GBPL3 Guanylate-binding family protein in Arabidopsis thaliana [F4KG14]

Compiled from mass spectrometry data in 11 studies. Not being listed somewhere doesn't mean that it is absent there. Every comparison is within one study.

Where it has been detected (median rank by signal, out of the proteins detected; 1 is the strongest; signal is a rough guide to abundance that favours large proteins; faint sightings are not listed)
  seed [rank 1400 of 7800 (1 study)]
  seedling [rank 1800 of 4800 (4 studies, 500 to 2200)]
  mature pollen [rank 1700 of 3700 (1 study)]
  shoot [rank 1900 of 3700 (1 study)]
  leaf [rank 2000 of 3700 (1 study)]

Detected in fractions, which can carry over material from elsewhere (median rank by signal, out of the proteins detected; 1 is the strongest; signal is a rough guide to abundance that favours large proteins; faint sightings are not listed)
  inflorescence, nuclei-enriched extract [rank 71 of 3200 (1 study)]
  seed, polysomes [rank 1800 of 6400 (1 study)]
  seed, monosomes [rank 1700 of 5900 (1 study)]

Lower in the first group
  var1-1 mutant vs wild type, under cold stress at 12 °C [whole Arabidopsis thaliana plants]: 2.1-fold (n=3)

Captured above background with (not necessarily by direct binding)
  CASP1-TurboID vs plasma membrane TurboID (SYP122) [streptavidin pull-downs from roots of Arabidopsis thaliana seedlings fed biotin]: 8.5-fold (n=3)